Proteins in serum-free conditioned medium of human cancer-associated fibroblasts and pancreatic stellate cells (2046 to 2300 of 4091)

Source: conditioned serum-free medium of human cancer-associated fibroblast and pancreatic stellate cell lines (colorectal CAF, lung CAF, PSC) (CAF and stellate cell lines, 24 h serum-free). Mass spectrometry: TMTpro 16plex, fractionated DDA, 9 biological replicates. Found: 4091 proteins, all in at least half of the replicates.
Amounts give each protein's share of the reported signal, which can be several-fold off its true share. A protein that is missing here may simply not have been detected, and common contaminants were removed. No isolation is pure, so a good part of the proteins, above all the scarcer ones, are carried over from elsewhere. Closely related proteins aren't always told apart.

symbol	description	share (ppm)	found in	known location
ADD3	Gamma-adducin	78	9/9	cytoplasm and cytoskeleton
DNAJB4	DnaJ homolog subfamily B member 4	78	9/9	cytoplasm and cell membrane
TOLLIP	Toll-interacting protein	78	9/9	cytoplasm and endosome
CWC27	Spliceosome-associated protein CWC27 homolog	78	9/9	nucleus
ABHD14B	Putative protein-lysine deacylase ABHD14B	78	9/9	cytoplasm and nucleus
ATXN2	Ataxin-2	78	9/9	cytoplasm
NOL7	U3 small nucleolar RNA-associated protein NOL7	77	9/9	nucleus and nucleolus
B3GNT7	UDP-GlcNAc:betaGal beta-1,3-N-acetylglucosaminyltransferase 7	77	9/9	Golgi
NEK9	Serine/threonine-protein kinase Nek9	77	9/9	cytoplasm and nucleus
TMPO	Lamina-associated polypeptide 2, isoform alpha	77	9/9	nucleus and chromosome
PRPS2	Ribose-phosphate pyrophosphokinase 2	77	9/9	
TXLNG	Gamma-taxilin	77	9/9	nucleus and cytoplasm
GFUS	GDP-L-fucose synthase	77	9/9	
LZIC	Protein LZIC	77	9/9	
GATAD2A	Transcriptional repressor p66-alpha	77	9/9	nucleus and chromosome
TNFRSF1A	Tumor necrosis factor receptor superfamily member 1A	77	9/9	cell membrane and Golgi
SNRPD1	Small nuclear ribonucleoprotein Sm D1	77	9/9	cytoplasm and cytosol
TSR1	Pre-rRNA-processing protein TSR1 homolog	77	9/9	nucleus and nucleolus
EXOSC9	Exosome complex component RRP45	77	9/9	cytoplasm and nucleus
CTSS	Cathepsin S	77	9/9	lysosome and secreted
KIRREL1	Kin of IRRE-like protein 1	76	9/9	cell membrane
DDX24	ATP-dependent RNA helicase DDX24	76	9/9	cytoplasm and nucleus
PFKM	ATP-dependent 6-phosphofructokinase, muscle type	76	9/9	cytoplasm
TIGAR	Fructose-2,6-bisphosphatase TIGAR	76	9/9	cytoplasm and nucleus
PTK2	Focal adhesion kinase 1	76	9/9	cell junction and focal adhesion
TIMM10	Mitochondrial import inner membrane translocase subunit Tim10	76	9/9	mitochondrion
LIMS1	LIM and senescent cell antigen-like-containing domain protein 1	76	9/9	cell junction and focal adhesion
SPINT2	Kunitz-type protease inhibitor 2	76	9/9	cell membrane and cytoplasm
ATP6V1G1	V-type proton ATPase subunit G 1	76	9/9	apical cell membrane
SNRPC	U1 small nuclear ribonucleoprotein C	76	9/9	nucleus
RAB35	Ras-related protein Rab-35	76	9/9	cell membrane and membrane
SF3B4	Splicing factor 3B subunit 4	76	9/9	nucleus
SCAMP3	Secretory carrier-associated membrane protein 3	76	9/9	membrane
UHRF1	E3 ubiquitin-protein ligase UHRF1	76	9/9	nucleus
KPNA6	Importin subunit alpha-7	76	9/9	
FAM98B	Protein FAM98B	76	9/9	nucleus and cytoplasm
CLASP1	CLIP-associating protein 1	76	9/9	cytoplasm and cytoskeleton
ADRM1	Proteasomal ubiquitin receptor ADRM1	76	9/9	cytoplasm and nucleus
SCPEP1	Retinoid-inducible serine carboxypeptidase	76	9/9	secreted
SORBS3	Vinexin	76	9/9	cell junction and cytoplasm
TNFRSF12A	Tumor necrosis factor receptor superfamily member 12A	75	9/9	membrane
OGA	Protein O-GlcNAcase	75	9/9	nucleus and cytoplasm
SF3B6	Splicing factor 3B subunit 6	75	9/9	nucleus
CCS	Copper chaperone for superoxide dismutase	75	9/9	cytoplasm
AP1S1	AP-1 complex subunit sigma-1A	75	9/9	Golgi and cytoplasmic vesicle membrane
SNCA	Alpha-synuclein	75	9/9	cytoplasm and membrane
FKBP15	FK506-binding protein 15	75	9/9	cytoplasm and cell projection
PTER	N-acetyltaurine hydrolase	75	9/9	cytoplasm and cytosol
LMAN1	Protein ERGIC-53	75	9/9	endoplasmic reticulum and Golgi
HINT1	Adenosine 5'-monophosphoramidase HINT1	75	9/9	cytoplasm and nucleus
HBS1L	HBS1-like protein	75	9/9	cytoplasm
LSM12	Protein LSM12	75	9/9	cytoplasm
PARVA	Alpha-parvin	75	9/9	cell junction and focal adhesion
ARPIN	Arpin	75	9/9	cell projection and lamellipodium
NAPG	Gamma-soluble NSF attachment protein	74	9/9	membrane and Golgi
ENSEMBL:ENSBTAP00000038329	(Bos taurus) 9 kDa protein	74	9/9	
IGFBP1	Insulin-like growth factor-binding protein 1	74	9/9	secreted
CAP2	Adenylyl cyclase-associated protein 2	74	9/9	cell membrane
KIAA1143	Uncharacterized protein KIAA1143	74	9/9	
RPL29	Large ribosomal subunit protein eL29	74	9/9	cytoplasm
CNBP	CCHC-type zinc finger nucleic acid binding protein	74	9/9	nucleus and cytoplasm
GOLGA4	Golgin subfamily A member 4	74	9/9	cytoplasm and Golgi
CDH4	Cadherin-4	74	9/9	cell membrane
DCTN4	Dynactin subunit 4	74	9/9	cytoplasm and cytoskeleton
CDK5RAP3	CDK5 regulatory subunit-associated protein 3	74	9/9	endoplasmic reticulum and cytoplasm
EMG1	Ribosomal RNA small subunit methyltransferase NEP1	74	9/9	nucleus and nucleolus
SAAL1	Protein SAAL1	74	9/9	nucleus
CCDC9	Coiled-coil domain-containing protein 9	74	9/9	
COPS7A	COP9 signalosome complex subunit 7a	74	9/9	cytoplasm and nucleus
H1-2	Histone H1.2	74	9/9	nucleus and chromosome
WDR48	WD repeat-containing protein 48	73	9/9	nucleus and cytoplasm
NIFK	MKI67 FHA domain-interacting nucleolar phosphoprotein	73	9/9	nucleus and nucleolus
PML	Protein PML	73	9/9	nucleus and nucleoplasm
NIPSNAP3A	Protein NipSnap homolog 3A	73	9/9	cytoplasm and cytosol
PSPH	Phosphoserine phosphatase	73	9/9	cytoplasm and cytosol
TIAL1	Nucleolysin TIAR	73	9/9	nucleus and cytoplasm
SHC1	SHC-transforming protein 1	73	9/9	cytoplasm and cell junction
DCTD	Deoxycytidylate deaminase	73	9/9	
CUL5	Cullin-5	72	9/9	nucleus
CSNK2B	Casein kinase II subunit beta	72	9/9	nucleus
TRNT1	CCA tRNA nucleotidyltransferase 1, mitochondrial	72	9/9	mitochondrion and cytoplasm
COL5A3	Collagen alpha-3(V) chain	72	9/9	secreted and extracellular space
PREPL	Prolyl endopeptidase-like	72	9/9	cytoplasm and cytosol
TIMM13	Mitochondrial import inner membrane translocase subunit Tim13	72	9/9	mitochondrion
GTF2F2	General transcription factor IIF subunit 2	72	9/9	nucleus
DNAJC10	DnaJ homolog subfamily C member 10	72	9/9	endoplasmic reticulum
NUDT1	Oxidized purine nucleoside triphosphate hydrolase	72	9/9	cytoplasm and cytosol
PPP4R3A	Serine/threonine-protein phosphatase 4 regulatory subunit 3A	71	9/9	cytoplasm and cytoskeleton
IDS	Iduronate 2-sulfatase	71	9/9	lysosome
ACADVL	Very long-chain specific acyl-CoA dehydrogenase, mitochondrial	71	9/9	mitochondrion
FKBP14	Peptidyl-prolyl cis-trans isomerase FKBP14	71	9/9	endoplasmic reticulum
GOLM2	Protein GOLM2	71	9/9	membrane
NECTIN1	Nectin-1	71	9/9	cell membrane and cell junction
AKAP9	A-kinase anchor protein 9	71	9/9	Golgi and cytoplasm
IGBP1	Immunoglobulin-binding protein 1	71	9/9	cytoplasm
RBM15	RNA-binding protein 15	71	9/9	nucleus and nucleoplasm
CPSF2	Cleavage and polyadenylation specificity factor subunit 2	71	9/9	nucleus
ARMT1	Damage-control phosphatase ARMT1	71	9/9	
LRP11	Low-density lipoprotein receptor-related protein 11	71	9/9	membrane
GLUL	Glutamine synthetase	71	9/9	cytoplasm and cytosol
RELA	Transcription factor p65	71	9/9	nucleus and cytoplasm
ILKAP	Integrin-linked kinase-associated serine/threonine phosphatase 2C	71	9/9	cytoplasm
RABGAP1	Rab GTPase-activating protein 1	71	9/9	cytoplasm and cytosol
UBXN7	UBX domain-containing protein 7	71	9/9	nucleus
UTP25	U3 small nucleolar RNA-associated protein 25 homolog	71	9/9	nucleus and nucleolus
RABGGTA	Geranylgeranyl transferase type-2 subunit alpha	70	9/9	
DIP2B	Disco-interacting protein 2 homolog B	70	9/9	cell projection and dendrite
PTGDS	Prostaglandin-H2 D-isomerase	70	9/9	rough endoplasmic reticulum and nucleus
FN3KRP	Ketosamine-3-kinase	70	9/9	
NUP214	Nuclear pore complex protein Nup214	70	9/9	nucleus and nuclear pore complex
PTRHD1	Putative peptidyl-tRNA hydrolase PTRHD1	70	9/9	
UBE2H	Ubiquitin-conjugating enzyme E2 H	70	9/9	
SLC12A2	Solute carrier family 12 member 2	70	9/9	basolateral cell membrane
LIN7C	Protein lin-7 homolog C	70	9/9	cell membrane and basolateral cell membrane
NLE1	Notchless protein homolog 1	70	9/9	nucleus and nucleolus
WDR26	WD repeat-containing protein 26	70	9/9	cytoplasm and nucleus
CTBS	Di-N-acetylchitobiase	70	9/9	lysosome
EEF1E1	Eukaryotic translation elongation factor 1 epsilon-1	70	9/9	cytoplasm and cytosol
U2AF1	Splicing factor U2AF 35 kDa subunit	70	9/9	nucleus
ARPP19	cAMP-regulated phosphoprotein 19	70	9/9	cytoplasm
FAM20B	Glycosaminoglycan xylosylkinase	70	9/9	Golgi
SYMPK	Symplekin	70	9/9	cytoplasm and cytoskeleton
KRT7	KRT7 protein	70	9/9	
AKR7A2	Aflatoxin B1 aldehyde reductase member 2	70	9/9	mitochondrion and Golgi
PUDP	Pseudouridine-5'-phosphatase	70	9/9	
COX4I1	Cytochrome c oxidase subunit 4 isoform 1, mitochondrial	70	9/9	mitochondrion
ZNF207	BUB3-interacting and GLEBS motif-containing protein ZNF207	70	9/9	nucleus and chromosome
RRP1B	Ribosomal RNA processing protein 1 homolog B	70	9/9	nucleus and nucleolus
PES1	Pescadillo homolog	70	9/9	nucleus and nucleolus
SPECC1L	Cytospin-A	70	9/9	cytoplasm and cytoskeleton
FUCA1	Tissue alpha-L-fucosidase	69	9/9	lysosome
AGA	N(4)-(beta-N-acetylglucosaminyl)-L-asparaginase	69	9/9	lysosome
NDE1	Nuclear distribution protein nudE homolog 1	69	9/9	cytoplasm and cytoskeleton
OGT	UDP-N-acetylglucosamine--peptide N-acetylglucosaminyltransferase 110 kDa subunit	69	9/9	nucleus and cytoplasm
DLGAP5	Disks large-associated protein 5	69	9/9	nucleus and cytoplasm
NOTUM	Palmitoleoyl-protein carboxylesterase NOTUM	69	9/9	secreted
RRP12	RRP12-like protein	69	9/9	nucleus and nucleolus
ARFGAP1	ADP-ribosylation factor GTPase-activating protein 1	69	9/9	cytoplasm and Golgi
BOLA2	BolA-like protein 2	69	9/9	cytoplasm and nucleus
ESYT1	Extended synaptotagmin-1	69	9/9	endoplasmic reticulum and cell membrane
STX12	Syntaxin-12	69	9/9	endosome membrane and Golgi
POLD1	DNA polymerase delta catalytic subunit	69	9/9	nucleus
NUP98	Nuclear pore complex protein Nup98-Nup96	69	9/9	nucleus and nuclear pore complex
LSM7	U6 snRNA-associated Sm-like protein LSm7	69	9/9	nucleus
RABL6	Rab-like protein 6	69	9/9	cytoplasm and nucleus
ZDHHC5	Palmitoyltransferase ZDHHC5	69	9/9	cell membrane and synapse
UBE2V2	Ubiquitin-conjugating enzyme E2 variant 2	68	9/9	
ARHGEF2	Rho guanine nucleotide exchange factor 2	68	9/9	cytoplasm and cytoskeleton
ECI1	Enoyl-CoA delta isomerase 1, mitochondrial	68	9/9	mitochondrion
GRIPAP1	GRIP1-associated protein 1	68	9/9	early endosome membrane and recycling endosome membrane
UBE2V1	Ubiquitin-conjugating enzyme E2 variant 1	68	9/9	nucleus
METAP1	Methionine aminopeptidase 1	68	9/9	cytoplasm
MATN3	Matrilin-3	68	9/9	secreted
ATP6V1C1	V-type proton ATPase subunit C 1	68	9/9	cytoplasmic vesicle and secretory vesicle
GPKOW	G-patch domain and KOW motifs-containing protein	68	9/9	nucleus
DIABLO	Diablo IAP-binding mitochondrial protein	68	9/9	mitochondrion and cytoplasm
AMIGO2	Amphoterin-induced protein 2	68	9/9	cell membrane and nucleus
THYN1	Thymocyte nuclear protein 1	68	9/9	nucleus
FAU	Ubiquitin-like FUBI-ribosomal protein eS30 fusion protein	68	9/9	cytoplasm and nucleus
ATP1B3	Sodium/potassium-transporting ATPase subunit beta-3	68	9/9	apical cell membrane and basolateral cell membrane
ATL3	Atlastin-3	68	9/9	endoplasmic reticulum
UQCRH	Cytochrome b-c1 complex subunit 6, mitochondrial	68	9/9	mitochondrion
HMOX1	Heme oxygenase 1	68	9/9	endoplasmic reticulum
SERF2	Small EDRK-rich factor 2	68	9/9	
EPDR1	Mammalian ependymin-related protein 1	68	9/9	lysosome and secreted
EIPR1	EARP and GARP complex-interacting protein 1	67	9/9	Golgi
TACSTD2	Tumor-associated calcium signal transducer 2	67	9/9	membrane
HM13	Signal peptide peptidase	67	6/9	endoplasmic reticulum and membrane
VCL	Vinculin	67	9/9	cell membrane and cell junction
PMPCB	Mitochondrial-processing peptidase subunit beta	67	9/9	mitochondrion
SPTBN2	Spectrin beta chain, non-erythrocytic 2	67	9/9	cytoplasm and cytoskeleton
LUC7L	Putative RNA-binding protein Luc7-like 1	67	9/9	
GLRX	Glutaredoxin-1	67	9/9	cytoplasm
SEPTIN8	Septin-8	67	9/9	cytoplasm and cytoskeleton
RBM34	RNA-binding protein 34	67	9/9	nucleus and nucleolus
CEMIP2	Cell surface hyaluronidase CEMIP2	67	9/9	cell membrane
MXRA5	Matrix-remodeling-associated protein 5	67	6/9	secreted
NOC2L	Nucleolar complex protein 2 homolog	67	9/9	nucleus and nucleoplasm
NRBP1	Nuclear receptor-binding protein	67	9/9	cytoplasm and cell cortex
GOLIM4	Golgi integral membrane protein 4	67	9/9	Golgi and endosome membrane
RALA	Ras-related protein Ral-A	66	9/9	cell membrane and cleavage furrow
OSTF1	Osteoclast-stimulating factor 1	66	9/9	cytoplasm
VTA1	Vacuolar protein sorting-associated protein VTA1 homolog	66	9/9	cytoplasm and endosome membrane
TUBB2A	Tubulin beta-2A chain	66	9/9	cytoplasm and cytoskeleton
UBQLN4	Ubiquilin-4	66	9/9	nucleus and cytoplasm
WFDC2	WAP four-disulfide core domain protein 2	66	9/9	secreted
CKAP4	Cytoskeleton-associated protein 4	66	9/9	endoplasmic reticulum and cell membrane
HIP1	Huntingtin-interacting protein 1	66	9/9	cytoplasm and nucleus
LZTFL1	Leucine zipper transcription factor-like protein 1	66	9/9	cytoplasm
FTSJ3	pre-rRNA 2'-O-ribose RNA methyltransferase FTSJ3	66	9/9	nucleus and nucleolus
SPR	Sepiapterin reductase	66	9/9	cytoplasm
PSMB10	Proteasome subunit beta type-10	66	9/9	cytoplasm and nucleus
CPNE3	Copine-3	66	9/9	nucleus and cytoplasm
RPN1	Dolichyl-diphosphooligosaccharide--protein glycosyltransferase subunit 1	66	9/9	endoplasmic reticulum and melanosome
CWF19L1	CWF19-like protein 1	65	9/9	
ACOT1	Acyl-coenzyme A thioesterase 1	65	9/9	cytoplasm and cytosol
SNRNP40	U5 small nuclear ribonucleoprotein 40 kDa protein	65	9/9	nucleus
KPNA1	Importin subunit alpha-5	65	9/9	cytoplasm and nucleus
RPL37A	Large ribosomal subunit protein eL43	65	9/9	cytoplasm
SCAF4	SR-related and CTD-associated factor 4	65	9/9	nucleus
CDK2	Cyclin-dependent kinase 2	65	9/9	cytoplasm and cytoskeleton
ALAD	Delta-aminolevulinic acid dehydratase	65	9/9	cytoplasm and cytosol
PRPF6	Pre-mRNA-processing factor 6	65	9/9	nucleus and nucleoplasm
TRIR	Telomerase RNA component interacting RNase	65	9/9	
MAD1L1	Mitotic spindle assembly checkpoint protein MAD1	65	9/9	nucleus and chromosome
OTUD6B	Deubiquitinase OTUD6B	65	9/9	
NELFB	Negative elongation factor B	65	9/9	nucleus
COPG2	Coatomer subunit gamma-2	65	9/9	cytoplasm and cytosol
C19orf53	Leydig cell tumor 10 kDa protein homolog	65	9/9	
PPP4R2	Serine/threonine-protein phosphatase 4 regulatory subunit 2	65	9/9	cytoplasm and cytoskeleton
STUB1	E3 ubiquitin-protein ligase CHIP	64	9/9	cytoplasm and nucleus
PRRC1	Protein PRRC1	64	9/9	Golgi and cytoplasm
POLR2D	DNA-directed RNA polymerase II subunit RPB4	64	9/9	nucleus
CUX1	Homeobox protein cut-like 1	64	9/9	nucleus
TERF2IP	Telomeric repeat-binding factor 2-interacting protein 1	64	9/9	nucleus and cytoplasm
NHLRC2	NHL repeat-containing protein 2	64	9/9	cytoplasm and cytosol
SLC39A10	Zinc transporter ZIP10	64	9/9	cell membrane and apical cell membrane
ATP5F1D	ATP synthase F(1) complex subunit delta, mitochondrial	64	9/9	mitochondrion
FLOT1	Flotillin-1	64	9/9	cell membrane and endosome
MAD2L1	Mitotic spindle assembly checkpoint protein MAD2A	64	9/9	nucleus and chromosome
RRAS	Ras-related protein R-Ras	64	9/9	cell membrane
DLAT	Dihydrolipoyllysine-residue acetyltransferase component of pyruvate dehydrogenase complex, mitochondrial	64	9/9	mitochondrion
STRN3	Striatin-3	63	9/9	cytoplasm and membrane
IL1RAP	Interleukin-1 receptor accessory protein	63	9/9	cell membrane and secreted
PAIP1	Polyadenylate-binding protein-interacting protein 1	63	9/9	cytoplasm
VPS4B	Vacuolar protein sorting-associated protein 4B	63	9/9	late endosome membrane
BID	BH3-interacting domain death agonist	63	9/9	cytoplasm and mitochondrion
KPNA3	Importin subunit alpha-4	63	9/9	cytoplasm and nucleus
INHBB	Inhibin beta B chain	63	9/9	secreted
SMARCE1	SWI/SNF-related matrix-associated actin-dependent regulator of chromatin subfamily E member 1	62	9/9	nucleus
ASH2L	Set1/Ash2 histone methyltransferase complex subunit ASH2	62	9/9	nucleus
TRIAP1	TP53-regulated inhibitor of apoptosis 1	62	9/9	mitochondrion
ARIH1	E3 ubiquitin-protein ligase ARIH1	62	9/9	cytoplasm and nucleus
UTRN	Utrophin	62	9/9	postsynaptic cell membrane and cytoplasm
VPS26B	Vacuolar protein sorting-associated protein 26B	62	9/9	cytoplasm and membrane
ADGRG1	Adhesion G-protein coupled receptor G1	62	9/9	cell membrane and secreted
KDM1A	Lysine-specific histone demethylase 1A	62	9/9	nucleus and chromosome
FNTA	Protein farnesyltransferase/geranylgeranyltransferase type-1 subunit alpha	62	9/9	
RPA2	Replication protein A 32 kDa subunit	62	9/9	nucleus and pml body
PPP4C	Serine/threonine-protein phosphatase 4 catalytic subunit	62	9/9	cytoplasm and nucleus
CREG1	Protein CREG1	62	9/9	secreted
ARF6	ADP-ribosylation factor 6	62	9/9	cytoplasm and cytosol
DHX16	Pre-mRNA-splicing factor ATP-dependent RNA helicase DHX16	62	9/9	nucleus and nucleoplasm
CBFB	Core-binding factor subunit beta	62	9/9	nucleus
NEU1	Sialidase-1	62	9/9	lysosome and cell membrane
RWDD1	RWD domain-containing protein 1	62	9/9	
ISLR	Immunoglobulin superfamily containing leucine-rich repeat protein	62	6/9	secreted
CHMP2A	Charged multivesicular body protein 2a	61	9/9	late endosome membrane and nucleus
ZNRD2	Protein ZNRD2	61	9/9	cytoplasm
NOL6	Nucleolar protein 6	61	9/9	nucleus and nucleolus
PITPNA	Phosphatidylinositol transfer protein alpha isoform	61	9/9	cytoplasm and nucleus
CSNK1A1	Casein kinase I isoform alpha	61	9/9	cytoplasm and cytoskeleton
OAT	Ornithine aminotransferase, mitochondrial	61	9/9	mitochondrion
RPP30	Ribonuclease P protein subunit p30	61	9/9	nucleus and nucleolus
DNTTIP2	Deoxynucleotidyltransferase terminal-interacting protein 2	61	9/9	nucleus and nucleolus